Dpep2 (Dipeptidase 2), Mus musculus

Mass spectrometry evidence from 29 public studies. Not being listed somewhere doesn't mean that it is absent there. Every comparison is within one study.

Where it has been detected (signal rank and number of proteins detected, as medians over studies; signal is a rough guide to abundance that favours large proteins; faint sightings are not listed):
* blood serum | no. 390 of 950 (2 studies, 370 to 400)
* blood plasma | no. 370 of 840 (7 studies, 240 to 500)
* bronchoalveolar lavage fluid | no. 740 of 1900 (2 studies, 240 to 1200)
* spinal cord macrophages | no. 2500 of 8400 (1 study)
* immortalized bone marrow-derived macrophages | no. 2000 of 5100 (1 study)
* subcutaneous adipose tissue | no. 2200 of 6200 (2 studies, 1700 to 2700)
* peritoneal macrophages | no. 2400 of 6800 (1 study)
* visceral adipose tissue | no. 2400 of 6300 (2 studies, 2300 to 2500)
* MutuDC cells | no. 2700 of 6400 (1 study)
* IMG microglial cells | no. 3900 of 7300 (1 study)
* bone marrow-derived macrophages | no. 3600 of 6300 (4 studies, 2900 to 3800)
* peritoneal mast cells | no. 3200 of 4700 (1 study)
* lung | no. 4100 of 6300 (1 study)

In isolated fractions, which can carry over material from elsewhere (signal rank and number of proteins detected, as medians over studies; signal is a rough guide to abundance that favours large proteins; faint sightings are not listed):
* gonadal white adipocytes, culture medium | no. 2000 of 6900 (1 study)

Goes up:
* adenine-induced chronic kidney disease vs control diet, both vehicle-treated — tibial bone marrow of adult male C57BL/6JCrl mice — 1.8× (n=5)
* Compound 27 Elovl1 inhibitor (5 days) vs vehicle — cytoplasmic fraction of bone marrow cells from INR leukemic mice co-cultured with bone marrow endothelial cells — 2× (n=3)
* LPS plus dexamethasone vs LPS alone (24 h) — bone marrow-derived macrophages differentiated in vitro with M-CSF from C57BL/6J mice — 2.2× (n=4)
* DMXAA (4 h) vs DMSO — serum-free conditioned medium of mouse RAW264.7 macrophage cells — 1.8× (n=3)

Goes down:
* 5 days after Trypanosoma brucei brucei infection vs before infection, in control Black mice — blood plasma of C57BL/6 (Black) mice — 4× (n=4)
* 5 days after Trypanosoma brucei brucei infection vs before infection, in haptoglobin-knockout mice — blood plasma of haptoglobin-knockout mice — 2.3× (n=4)
* medium from Atg7 knockout adipocytes vs medium from wild type adipocytes, both on high-fat diet — medium conditioned for 24 h by gonadal white adipose tissue adipocytes from high-fat-diet-fed mice — 2.9× (n=4)
* LPS (24 h) vs untreated, in wild type cells — immortalized adult-derived mouse microglial (IMG) cells — 2.1× (n=3)
* CpG vs mock — MutuDC dendritic cell line from mouse — quantified only in mock (n=3)
* cold (5 °C) vs thermoneutral (30 °C), 3 weeks — subcutaneous white adipose tissue of male C57BL/6J mice — 2× (n=5)